## PF3D7_1241500, Uncharacterized protein in Plasmodium falciparum [Q8I514]

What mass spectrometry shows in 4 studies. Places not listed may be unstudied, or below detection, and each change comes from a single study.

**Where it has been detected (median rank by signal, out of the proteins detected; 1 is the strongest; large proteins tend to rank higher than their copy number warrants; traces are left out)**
* gametocytes | #2100 of 4300 (1 study)
* cultured cells | #2200 of 3800 (2 studies, 1800 to 2600)
* asexual blood stage (Plasmodium falciparum with Homo sapiens) | #3500 of 5900 (1 study)

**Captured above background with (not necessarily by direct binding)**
* rapalog-induced miniTurbo recruitment to PfVAP vs no rapalog — streptavidin pull-downs from Plasmodium falciparum 3D7 blood-stage parasites expressing 2xFKBP-PfVAP and FRB-miniTurbo — 2.3-fold (n=3)